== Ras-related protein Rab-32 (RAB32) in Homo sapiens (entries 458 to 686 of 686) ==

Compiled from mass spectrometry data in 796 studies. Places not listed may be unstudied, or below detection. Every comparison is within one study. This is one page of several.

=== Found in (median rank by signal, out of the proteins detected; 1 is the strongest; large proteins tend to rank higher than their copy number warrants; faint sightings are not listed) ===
exocrine pancreas parenchyma  no. 3700 of 5900 (1 study)
tonsil  no. 3400 of 5000 (1 study)
patient-derived tumoroids  no. 3900 of 6600 (1 study)
T-ALL cells  no. 4200 of 7500 (1 study)
PEO1 cells  no. 3900 of 6300 (1 study)
A375 cells  no. 4000 of 6800 (7 studies, 2400 to 4300)
white matter  no. 4100 of 6900 (1 study)
medulloblastoma  no. 4200 of 7200 (1 study)
NCI-H1568 cells  no. 4200 of 7200 (1 study)
PSN1 cells  no. 4700 of 8900 (1 study)
embryonic stem cells  no. 4800 of 9300 (2 studies, 4600 to 5100)
jejunal mucosa  no. 4000 of 6400 (1 study)
colon organoids  no. 4300 of 7400 (1 study)
LNCaP AI cells  no. 4200 of 6700 (1 study)
293T cells (Homo sapiens with Severe acute respiratory syndrome coronavirus 2)  no. 4400 of 7600 (1 study)
bone marrow plasma cells  no. 3900 of 5900 (1 study)
exocrine pancreas  no. 3900 of 5800 (2 studies, 3200 to 4700)
iPSC-derived neurons  no. 4500 of 7500 (2 studies, 4200 to 4800)
SK-BR-3 cells  no. 3900 of 5600 (1 study)
iPSC-derived astrocytes (Homo sapiens with JC polyomavirus)  no. 4500 of 7600 (1 study)
pancreatic neuroendocrine neoplasm  no. 4400 of 7000 (1 study)
tumor  no. 4200 of 6200 (1 study)
iPSC-derived dopaminergic neurons  no. 5000 of 8800 (1 study)
head and neck squamous cell carcinoma tumor  no. 5100 of 9200 (1 study)
lymphoma cell lines  no. 5200 of 9100 (1 study)
prostate cancer cells  no. 5400 of 9600 (1 study)
iPSC-derived cardiomyocytes  no. 5400 of 8800 (2 studies, 3200 to 7600)
TT cells  no. 5500 of 8100 (1 study)
HCT116 cells  no. 6400 of 9900 (2 studies, 5700 to 7100)

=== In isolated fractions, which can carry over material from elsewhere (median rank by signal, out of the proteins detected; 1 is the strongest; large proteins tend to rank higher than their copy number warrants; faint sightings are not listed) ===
ARPE-19 cells, late endosomes  no. 49 of 2400 (1 study)
THP-1 macrophages, lipid droplets  no. 74 of 1600 (1 study)
SUM159PT cells, lipid droplets  no. 65 of 620 (1 study)
SHEP21N cells, membranes  no. 210 of 3200 (1 study)
ARPE-19 cells, early endosomes  no. 180 of 2600 (1 study)
A549 cells, late endosomes (Homo sapiens with Influenza A virus)  no. 340 of 7200 (1 study)
HUVEC, extracellular matrix deposit  no. 190 of 1700 (1 study)
ARPE-19 cells, extracellular vesicles  no. 210 of 1700 (1 study)
lung adenocarcinoma cell lines, membranes  no. 310 of 2200 (1 study)
IMR-90 cells, soluble fraction  no. 570 of 7100 (1 study)
A549 cells, early endosomes (Homo sapiens with Influenza A virus)  no. 680 of 7400 (1 study)
metastatic melanoma tissue, extracellular vesicles  no. 660 of 6000 (1 study)
fibroblasts, mitochondria-enriched membranes  no. 470 of 3100 (1 study)
dermal fibroblasts, extracellular matrix  no. 320 of 1400 (1 study)
blood plasma, extracellular vesicles  no. 450 of 2700 (2 studies, 200 to 700)
myoblasts, membranes  no. 490 of 3000 (1 study)
virions (Human betaherpesvirus 5 with Homo sapiens)  no. 620 of 2800 (1 study)
vascular smooth muscle cells, extracellular vesicles  no. 770 of 3900 (1 study)
MRC-5 cells, membranes  no. 660 of 2800 (1 study)
umbilical vein endothelial cells, mitochondria (Homo sapiens with Acinetobacter baumannii)  no. 640 of 2600 (1 study)
C91/PL cells, virions (Homo sapiens with Human T-lymphotropic virus 1)  no. 580 of 2100 (1 study)
glioblastoma cells, mitochondria-associated membranes  no. 1100 of 7500 (1 study)
IMR-90 cells, insoluble fraction  no. 1200 of 7300 (1 study)
HEK293 cells, soluble fraction  no. 910 of 4300 (1 study)
umbilical vein endothelial cells, mitochondria  no. 760 of 2900 (1 study)
N/TERT keratinocytes, cell surface  no. 800 of 2800 (1 study)
PC-3 cells, membranes  no. 1100 of 4600 (1 study)
H1299 cells, nuclear inclusions  no. 970 of 3300 (1 study)
SH-SY5Y cells, plasma membrane  no. 1200 of 4600 (1 study)
engineered vascular tissue, ECM-enriched extract (guanidine)  no. 1600 of 7800 (1 study)
NB-EBC1 cells, plasma membrane  no. 1300 of 5000 (1 study)
MDA-MB-231 cells, membranes  no. 1200 of 4300 (1 study)
HEK293F cells, cytoplasm  no. 1500 of 5700 (1 study)
foreskin fibroblasts, cytoplasm  no. 1600 of 5900 (1 study)
engineered vascular tissue, soluble extract  no. 1900 of 8100 (1 study)
fibroblasts, organelles  no. 1800 of 6700 (1 study)
LAPC-4 cells, extracellular vesicles  no. 1700 of 5600 (1 study)
fibroblasts, organelles (Homo sapiens with Murine respirovirus)  no. 1800 of 6700 (1 study)

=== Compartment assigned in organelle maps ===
endoplasmic reticulum (UniProt gives mitochondrion and cytoplasmic vesicle)  MRC-5 cells, fibroblasts, SGBS adipocytes, THP-1 cells, A549 cells

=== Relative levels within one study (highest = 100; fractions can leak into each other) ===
pleura cancer cell lines 100, thyroid cancer cells 75, central nervous system cancer cell lines 60, skin cancer cell lines 57, down to haematopoietic and lymphoid cancer cell lines 10
BT-549 cells 100, HCC1937 cells 37, HCC1954 cells 35, HCC1187 cells 26, down to LCC2 cells 13
BT-549 cells 100, MDA-MB-231 cells 41, HCC1937 cells 27, SUM185PE cells 20, down to MDA-MB-468 cells 12
Kupffer cells 100, hepatic stellate cells 89, hepatocytes 40, liver sinusoidal endothelial cells 38
foreskin fibroblasts 100, embryoid bodies 11, induced pluripotent stem cells 11
foreskin fibroblasts 100, embryoid bodies 31, embryonic stem cells 20
foreskin fibroblasts 100, embryoid bodies 25, embryonic stem cells 16
Mono-Mac-6 cells 100, MM6 cells 89, EOL-1 cells 54, SKM-1 cells 50, down to SIG-M5 cells 5
SK-MEL-3 cells 100, G-361 cells 68, SK-MEL-1 cells 51, SH-4 cells 39, down to A375 cells 5
BE-13 cells 100, PEER cells 96, CCRF-CEM cells 92, MOLT-4 cells 88, down to A3 cells 6
SU.86.86 cells 100, KYSE-270 cells 15, TT cells 4
HUVEC 100, iPSC-derived endothelial cells 71, induced pluripotent stem cells 2
fractions of trophectoderm stem cells: nanovesicles 100, extracellular vesicles 78, whole 49
CAL-33 cells 100, SK-N-AS cells 45, HEK293T cells 43
stromal vascular fraction 100, white adipose tissue 60, adipocytes 39
RPE1 cells 100, U2OS cells 68, HEK293T cells 10, HCT116 cells 3
PLC/PRF/5 cells 100, SNU-387 cells 86, SNU-182 cells 70, Hep3B cells 54, down to HuH-6 cells 4
SK-MEL-2 cells 100, NCI-H1975 cells 77, BLM cells 68, LPS141 cells 42, down to K562 cells 15
SW1990 cells 100, PANC-1 cells 23, MIA PaCa-2 cells 9, HPAC cells 7, down to Panc 10.05 cells 4
U2OS cells 100, GAMG cells 86, HepG2 cells 40, A549 cells 29, down to Jurkat cells 2
PLC/PRF/5 cells 100, SNU-387 cells 85, SNU-182 cells 71, Hep3B cells 54, down to Huh-6 cells 4
GIN31 cells 100, astrocytes 51, GIN28 cells 29, GIN8 cells 26
GIN31 cells membranes 100, astrocytes membranes 37, GIN8 cells membranes 28, GIN28 cells membranes 24
SK-OV-3 cells 100, CaOV3 cells 72, ES-2 cells 65, JHOC-5 cells 65, down to A2780 cells 17
NOMO-1 cells 100, K562 cells 28, MOLM-16 cells 10
BT-549 cells 100, MDA-MB-231 cells 17, MCF10A cells 15

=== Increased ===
human BT-549 breast cancer cells vs human MCF-10A breast epithelial cells; BT-549 triple-negative breast cancer cells vs non-tumorigenic MCF-10A cells: 6.3x (n=9)
engineered cardiac microtissues from human embryonic stem cell-derived cardiomyocytes and fibroblasts; hESC-macrophage engraftment vs no macrophages, day 3: 3x (n=7)
engineered cardiac microtissues from human embryonic stem cell-derived cardiomyocytes and fibroblasts; hESC-macrophage engraftment vs no macrophages, day 14: 2.5x (n=9)
human cerebral organoids derived from stem cells; day 25 vs day 0 of differentiation: 2.7x (n=4)
human cerebral organoids derived from stem cells; day 43 vs day 0 of differentiation: 2.5x (n=4)
human cerebral organoids derived from stem cells; day 70 vs day 0 of differentiation: 2.1x (n=4)
differentiated epithelial cells of human colon organoids grown in vitro vs stem cells of human colon organoids grown in vitro; differentiated cells vs stem cells: 1.9x (n=3)
primary human coronary artery endothelial cells cultured for 7 days; 1% O2 vs 20% O2 for 7 days: 2.4x (n=5)
cultured human cells (FamC set); Torin plus ATR inhibitor vs Torin alone: 1.5x (n=4)
cultured human cells (FamB set); Torin plus ATR inhibitor vs Torin alone: 1.6x (n=4)
embryoid bodies differentiated from human H9 embryonic stem cells vs human H9 embryonic stem cells; embryoid body differentiation vs undifferentiated stem cells: 1.5x (n=3)
embryoid bodies differentiated from human HS980 embryonic stem cells vs human HS980 embryonic stem cells; embryoid body differentiation vs undifferentiated stem cells: 1.6x (n=3)
microdissected parenchymal regions of pancreas from pancreatic ductal adenocarcinoma patients; neoplastic parenchyma vs histologically healthy acinar parenchyma: 1.8x (n=9)
human HCC827 lung adenocarcinoma cells; gefitinib-resistant HCC827/GR vs parental HCC827: 2.6x (n=3)
human HEK293 cells; COX6B1 knockout vs wild type: 1.8x (n=3)
human HEK293 cells; ATP5F1B knockout vs wild type: 2.2x (n=3)
human HEK293 wild-type cells; hypoxia (1% O2, 1 week) vs normoxia (21% O2): 1.5x (n=3)
human HEK cells with inducible His-tagged SPG7; doxycycline-induced SPG7 E409Q vs uninduced (DMSO): 1.5x (n=5)
mitoplasts from human HEK293 cells; ATPAF1, ATPAF2 and FMC1 triple knockout vs wild type: 3.5x (n=2)
human HMC3 microglial cells; narciclasine (24 h) vs DMSO: 1.9x (n=3)
human HT-1080 cells; PSTK knockout vs wild type, both treated with BSO: 1.7x (n=5)
proliferative early-passage human IMR90 lung fibroblasts; Inflachromene (5 days) vs untreated: 1.9x (n=3)
proliferative early-passage human IMR90 lung fibroblasts; serum starvation (0.01% FBS, 1 day) vs complete medium: 1.9x (n=3)
human hiPSC-derived Ngn2-induced neurons vs human hiPSCs; Ngn2-induced neurons (18 days) vs hiPSCs: 2.6x (n=2)
H9 human embryonic stem cells differentiating into induced neurons by NGN2 induction; day 6 vs day 0 of neuronal differentiation: 1.8x (n=2)
H9 human embryonic stem cells differentiating into induced neurons by NGN2 induction; day 8 vs day 0 of neuronal differentiation: 2.3x (n=2)
H9 human embryonic stem cells differentiating into induced neurons by NGN2 induction; day 10 vs day 0 of neuronal differentiation: 2.3x (n=2)
H9 human embryonic stem cells differentiating into induced neurons by NGN2 induction; day 12 vs day 0 of neuronal differentiation: 2.3x (n=2)
human iPSC-derived cells carrying doxycycline-inducible NGN2, cultured feeder-free; day 14 of neuronal induction vs undifferentiated iPSCs: 1.9x (n=3)
small extracellular vesicles from the supernatant of human iPSC-derived astrocytes; TNFα and IL-1β stimulation (14 days) vs unstimulated: 3x (n=5)
human iPSC-derived cardiomyocytes; day 60 vs day 5 of maturation, cTnC D65A mutant: quantified only in D65A day 60 flat (n=3)
human iPSC-derived endothelial cells vs human induced pluripotent stem cells; iPSC-derived endothelial cells (day 21) vs undifferentiated iPSCs: 23x (n=3)
human induced pluripotent stem cells differentiated into keratinocytes in culture; day 17 of differentiation vs day 0: 12x (n=5)
human induced pluripotent stem cells differentiated into keratinocytes in culture; passage 0 vs day 17 of differentiation: 1.6x (n=5)
human Ff-I01 iPSCs differentiated into hepatocyte-like cells in 2D culture; day 7 of differentiation vs day 0 iPSCs: 1.6x (n=3)
human Ff-I01 iPSCs differentiated into hepatocyte-like cells in 2D culture; day 9 of differentiation vs day 0 iPSCs: 1.5x (n=3)
human Ff-I01 iPSCs differentiated into hepatocyte-like cells in 2D culture; day 11 of differentiation vs day 0 iPSCs: 1.9x (n=3)
human Ff-I01 iPSCs differentiated into hepatocyte-like cells in 2D culture; day 13 of differentiation vs day 0 iPSCs: 2.9x (n=3); this study has 2 more such comparisons
lysosomes isolated by Lyso-IP from human K562 CRISPRi cells (total lysosomal extract); MYLIP knockdown vs non-targeting control: 2.5x (n=3)
lysosomes isolated by Lyso-IP from human K562 CRISPRi cells (total lysosomal extract); ATP6V1E1 knockdown vs non-targeting control: 1.3x (n=3)
human K562 chronic myeloid leukemia cells and their imatinib-resistant derivative ImR; imatinib-resistant ImR vs parental K562, both drug-free: 1.7x (n=4)
human MCF7 breast cancer cells; long-term estrogen-deprived (LTED) vs parental, both serum-starved and unstimulated: 2x (n=3)
human MCF7 breast cancer cells; long-term estrogen-deprived (LTED) cells in their own estrogen-free medium vs parental cells in normal medium: 2.1x (n=3)
human MCF7 breast cancer cells; long-term estrogen deprivation vs parental regular medium: 1.7x (n=3)
human MDA-MB-231 breast cancer cells; palbociclib (7 days) vs DMSO, in serum-containing medium: 1.9x (n=2)
human MDA-MB-231 breast cancer cells; palbociclib (7 days) vs DMSO, serum-free medium for the last 24 h: 1.7x (n=3)
human MIA PaCa-2 pancreatic cancer cells; JPH203 vs untreated: 1.3x (n=3)
human high-grade serous ovarian cancer cells; BCL2 inhibitor (72 h) vs DMSO: 1.6x (n=3)
human PC-3 prostate cancer cells; long-term zinc treatment vs untreated: 2.6x (n=3)
human PSN1 pancreatic cancer cells; JNJ-64619178 plus indisulam (96 h) vs DMSO: 1.5x (n=8)
in vitro differentiated human SGBS adipocytes; 10 µM TBBPA vs DMSO (8 days): 2.5x (n=4)
in vitro differentiated human SGBS adipocytes; 10 µM TCBPA vs DMSO (8 days): 2.1x (n=4)
human SH-SY5Y neuroblastoma cells; FT671 vs DMSO, undifferentiated: 1.6x (n=3)
human SH-SY5Y neuroblastoma cells; retinoic acid in 10% FBS for 6 days vs undifferentiated: 1.5x (n=3)
human SH-SY5Y neuroblastoma cells; retinoic acid then retinoic acid plus TPA in 10% FBS for 6 days vs undifferentiated: 1.7x (n=3)
full-thickness skin biopsies from leg wounds of healthy older adults; 2 days after wounding vs 1 day after wounding: 1.5x (n=14)
full-thickness skin biopsies from leg wounds of healthy older adults; 7 days after wounding vs 1 day after wounding: 1.4x (n=14)
sonicate fluid from arthroplasty components removed at revision surgery from people; periprosthetic joint infection vs non-infectious arthroplasty failure: 2.6x (n=24)
human SW620 colorectal adenocarcinoma cells vs human SW480 colorectal adenocarcinoma cells; SW620 vs SW480 cells: 1.3x (n=3)
PMA-differentiated human THP-1 macrophages; MVA infection (12 h) vs mock-infected (12 h): 1.5x (n=2)
PMA-differentiated human THP-1 macrophages; MVA infection with cytosine arabinoside (12 h) vs mock-infected (12 h): 1.4x (n=2)
tissue-engineered human veins; reconditioning with whole blood vs decellularized: 4x (n=15)

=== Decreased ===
human 22Rv1 prostate cancer cells; long-term zinc treatment vs untreated: 2.2x (n=3)
human 22Rv1 prostate cancer cells vs human RWPE-1 benign prostate epithelial cells; 22Rv1 prostate cancer cells vs benign RWPE-1 cells, both in MEM: 3x (n=3)
human A549 lung adenocarcinoma cells pre-treated with interferon alpha; RTCB knockout vs non-targeting control, both pre-treated with interferon alpha: 1.7x (n=4)
primary human brain astrocytes cultured from healthy cortical tissue; SARS-CoV-2 infection vs mock: 1.3x (n=3)
primary human brain astrocytes cultured from healthy cortical tissue; HIV-1 and SARS-CoV-2 co-infection vs mock: 1.4x (n=3)
human bone marrow-derived mesenchymal stromal cells expanded in culture; adipogenic differentiation (14 days) vs undifferentiated: 2.1x (n=5)
human C3A hepatocellular carcinoma cells; 3D culture vs 2D culture: 1.9x (n=3)
human neural stem cells differentiated in culture for 14 days vs human neural stem cells in culture; 14 days of differentiation (PBS) vs undifferentiated: 2.1x (n=3)
adipocytes differentiated in culture from stromal vascular fraction cells of human subcutaneous adipose tissue; rosiglitazone vs solvent control: 1.6x (n=7)
human HEK293T cells; MARCHF6 knockout vs non-targeting control: 1.6x (n=3)
hepatic progenitor cells (day 9 of differentiation) derived from human embryonic stem cells; HNF4A DNA-binding domain deletion vs wild type, at day 9: 1.8x (n=4)
immature hepatocytes (day 16 of differentiation) derived from human embryonic stem cells; HNF4A DNA-binding domain deletion vs wild type, at day 16: 2.9x (n=4)
3D spheroids of primary human hepatocytes; serum-free substitute vs fetal bovine serum at seeding, 3 weeks culture: 1.5x (n=4)
human HT-29 colorectal adenocarcinoma cells; 25 µM mitragynine (24 h) vs DMSO vehicle: 1.6x (n=5)
human induced pluripotent stem cells 201B7 vs human dermal fibroblasts HDF1388 in culture; iPSC 201B7 vs parental dermal fibroblasts: 23x (n=3)
human jejunal enteroids derived from adult stem cells; basal-out suspension culture vs Matrigel culture, both in differentiation medium for 6 days: 2.1x (n=4)
human K029A melanoma cells; chronic BRAF-inhibitor resistant vs parental, both DMSO-treated: 12x (n=3)
immortalized human KM155C25 skeletal muscle satellite cells; differentiation day 3 (72 h) vs proliferating myoblasts (day -1): 1.4x (n=3)
immortalized human KM155C25 skeletal muscle satellite cells; differentiation day 4 (96 h) vs proliferating myoblasts (day -1): 1.4x (n=3)
human LNCaP prostate cancer cells vs human RWPE-1 benign prostate epithelial cells; LNCaP prostate cancer cells vs benign RWPE-1 cells, both in MEM: 2.6x (n=3)
in vitro polarized macrophages derived from blood monocytes of healthy donors; M1 polarization (LPS + IFN-gamma) vs M2 polarization (IL-4 + IL-13): 1.7x (n=3)
monocyte-derived myeloid cells from healthy human blood donors; CAF-induced MDSC vs immature dendritic cells: 1.7x (n=3)
human PC3 prostate cancer cells vs human RWPE-1 benign prostate epithelial cells; PC3 prostate cancer cells vs benign RWPE-1 cells, both in MEM: 1.6x (n=3)
human SH-SY5Y neuroblastoma cells; differentiated vs undifferentiated, wild type: 2.5x (n=3)
sputum of adults and adolescents; primary ciliary dyskinesia vs cystic fibrosis before therapy: 1.5x (n=29)
sputum of people with cystic fibrosis; ELX/TEZ/IVA treatment vs baseline before treatment: 1.6x (n=23)
PMA-differentiated human THP-1 macrophages vs human THP-1 cells; PMA-differentiated M0 macrophages vs undifferentiated THP-1 monocytes: 1.6x (n=3)
human U1 promonocytic cells latently infected with HIV-1; prostratin vs untreated: 1.4x (n=3)

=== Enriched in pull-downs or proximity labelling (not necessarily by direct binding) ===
anti-FLAG pull-downs from human AC16 cardiomyocytes; FLAG-PLIN5 pull-down vs FLAG-β-Gal pull-down: quantified only in PLIN5 wt IP (n=3)
anti-FLAG pull-downs from human AC16 cardiomyocytes; FLAG-PLIN5(Δ461-463) pull-down vs FLAG-β-Gal pull-down: quantified only in PLIN5 Δ461-463 IP (n=3)
streptavidin pull-downs of OSTAC-biotinylated proteins from human AML-3 leukemia cells; C15TeOPP probe vs FPP control: 3.5x (n=3)
anti-HA pull-downs of lysate from human BT549 breast cancer cells; HA-Ub-PA probe pull-down vs no-probe control: 2.7x (n=2)
anti-HA pull-downs of lysate from human BT549 breast cancer cells; HA-Ub-VME probe pull-down vs no-probe control: 2.6x (n=2)
anti-FLAG pull-downs from human HEK Flp-In T-REx 293 cells; N-terminally FLAG-HA-tagged FAM98A pull-down vs parental cells without construct: 2.2x (n=3)
anti-FLAG pull-downs from human HEK Flp-In T-REx 293 cells; N-terminally FLAG-HA-tagged FAM98B pull-down vs parental cells without construct: 2.1x (n=3)
anti-V5 nanobody pull-downs from Toxoplasma gondii ME49-infected human foreskin fibroblasts; V5-MOSPD2 pull-down vs untagged control pull-down: quantified only in V5-MOSPD2 bait (n=2)
anti-FLAG pull-downs from human HaCaT keratinocytes expressing FLAG-tagged dengue virus envelope protein; wild-type envelope pull-down vs control pull-down: 5.6x (n=3)
anti-FLAG pull-downs from human HaCaT keratinocytes expressing FLAG-tagged dengue virus envelope protein; E273T envelope pull-down vs control pull-down: 9.7x (n=3)
anti-FLAG pull-downs of mitochondria from human HEK293 Flp-In T-REx cells; FLAG-TOM20 pull-down vs control pull-down: 2.1x (n=4)
streptavidin pull-downs of biotinylated proteins from human HEK293 T-REx cells expressing miniTurboID-V5; PRICKLE2 miniTurboID vs miniTurboID alone: 6.1x (n=5)
streptavidin pull-downs of biotinylated proteins from human HEK293 T-REx cells expressing miniTurboID-V5; PRICKLE3 miniTurboID vs miniTurboID alone: 5.5x (n=5)
anti-FLAG pull-downs from human Huh7 cells expressing FLAG-tagged dengue virus envelope protein; wild-type envelope pull-down vs control pull-down: 12x (n=3)
anti-FLAG pull-downs from human Huh7 cells expressing FLAG-tagged dengue virus envelope protein; E273T envelope pull-down vs control pull-down: 11x (n=3)
streptavidin pull-downs of biotinylated proteins from human MCF-10A breast epithelial cells stably expressing BioID fusions; NEK5-BioID pull-down vs empty-vector BioID: quantified only in NEK5-BioID (n=3)
streptavidin pull-downs of biotinylated proteins from human MRC-5/hTERT lung fibroblasts expressing TurboID fusions; IFNAR1-TurboID vs Lyn11-GFP-TurboID, both with IFN-α2 for 60 min: 4.8x (n=3)
streptavidin pull-downs of biotinylated proteins from human MRC-5/hTERT lung fibroblasts expressing TurboID fusions; STAT1-TurboID vs TurboID-GFP, no IFN-α2: 2.5x (n=3)
anti-HSP27 immunoprecipitations from human PC-3 prostate cancer cells; HSP27 immunoprecipitation vs beads-only control: 8.8x (n=3)
anti-FLAG pull-downs from human RCC4 cells; Flag-VHL pull-down vs control pull-down: quantified only in Flag-VHL (n=3)
anti-HA pull-downs from human SH-SY5Y neuroblastoma cell lysates; HA-Ub-PA probe pull-down vs no-probe control: 2.1x (n=2)
biotin-azide Neutravidin pull-downs of photo-crosslinked probe-labelled proteins from human SJSA-1 cells; OP-1 probe (10 µM) vs null probe (20 µM): quantified only in OP-1 probe (n=4)
streptavidin pull-downs of biotinylated proteins from human umbilical vein endothelial cells (HUVEC); Rab3b-APEX2 pull-down vs NES-APEX2 pull-down: 2.1x (n=3)

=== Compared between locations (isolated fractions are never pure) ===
Homo sapiens; embryonal carcinoma cells vs foreskin fibroblasts: quantified only in Fibroblasts (n=3)
Homo sapiens A549 cells; late vs early endosomes, infected without amphotericin B: 2.8x higher (n=3)
Homo sapiens; primary adipocytes vs stromal vascular fraction: 2.5x lower (n=7)
archival FFPE triple-negative breast cancer tissue, laser-microdissected cellular neighborhoods; immune-enriched vs tumor-enriched cellular neighborhood: 2.5x higher (n=4)
Homo sapiens; embryonic stem cells vs foreskin fibroblasts: quantified only in Fibroblasts (n=3)
laser-microdissected epithelial cells from human fallopian tube lesions and high-grade serous carcinoma; FOXJ1-positive vs FOXJ1-negative epithelium: 2x lower (n=25)
Homo sapiens; fibroblasts vs iPSCs: 9.3x higher (n=3)
Homo sapiens; foreskin fibroblasts vs H9 embryonic stem cells: 5x higher (n=3)
Homo sapiens; foreskin fibroblasts vs HS980 embryonic stem cells: 6.3x higher (n=3)
Homo sapiens foreskin fibroblasts; nuclear vs cytoplasmic fraction, mock-infected: 3.2x lower (n=3)
Homo sapiens; immortalized HCMEC/D3 cells vs primary HBMVEC: 1.7x lower (n=3)
Homo sapiens HEK293F cells; nuclear fraction vs cytoplasmic fraction: 3x lower (n=4)
Homo sapiens; hepatic stellate cells vs hepatocytes: 2.4x higher (n=3)
Homo sapiens; HUVECs vs iPSCs: 31x higher (n=3)
Homo sapiens; skull vs vertebra: 1.6x lower (n=15)
Homo sapiens trophectoderm stem cells; extracellular vesicles vs whole cell lysate: 1.7x higher (n=6)

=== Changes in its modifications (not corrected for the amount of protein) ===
S152 phosphorylation (Q13637): human PANC-1 pancreatic carcinoma cells; vvDD-IL2 vaccinia virus infection vs mock: 1.4x higher (n=4)
S152 phosphorylation (Q13637): human pancreatic ductal adenocarcinoma cells; copanlisib plus subasumstat (24 h) vs vehicle control (24 h): 1.6x higher (n=3)
S152 phosphorylation (Q13637): human retinal pigment epithelial cells; okadaic acid vs untreated: 4.9x higher (n=3)
S154 phosphorylation (Q13637): human PANC-1 pancreatic carcinoma cells; vvDD-IL2 vaccinia virus infection vs mock: 1.4x higher (n=4)
S71 phosphorylation (Q13637): human liver cancer cells; PIM3 overexpression vs control: 2.4x higher (n=3)
S71 phosphorylation (Q13637): human U251 glioblastoma cells; 10 µM L41 (72 h) vs untreated: 1.6x higher (n=4)